Title: Cavia porcellus Uncharacterized protein (MCMBP) [H0VDP5]

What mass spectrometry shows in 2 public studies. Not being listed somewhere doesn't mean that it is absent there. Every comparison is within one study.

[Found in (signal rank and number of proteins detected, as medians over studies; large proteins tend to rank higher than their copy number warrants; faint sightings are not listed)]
• sclera	no. 2900 of 6100 (1 study)
• choroid	no. 3300 of 6700 (1 study)
• retina	no. 4400 of 6600 (1 study)

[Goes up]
• left ventricle free wall of guinea pig hearts | aortic constriction plus isoproterenol heart failure vs sham control | 1.5× (n=4)